## FH – Fumarate hydratase, mitochondrial in Ovis aries

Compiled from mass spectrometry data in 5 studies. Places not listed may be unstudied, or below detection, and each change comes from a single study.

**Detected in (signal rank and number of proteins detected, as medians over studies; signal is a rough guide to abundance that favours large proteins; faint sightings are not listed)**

- sperm: no. 210 of 580 (1 study)
- liver: no. 710 of 4100 (2 studies, 250 to 1200)
- lymphatic muscle cells: no. 500 of 770 (1 study)

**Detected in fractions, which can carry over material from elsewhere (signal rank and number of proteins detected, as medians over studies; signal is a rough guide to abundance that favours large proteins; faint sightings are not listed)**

- amniotic epithelial cells, microvesicle-depleted culture medium: no. 460 of 2100 (1 study)
- amniotic epithelial cells, culture medium: no. 700 of 2400 (1 study)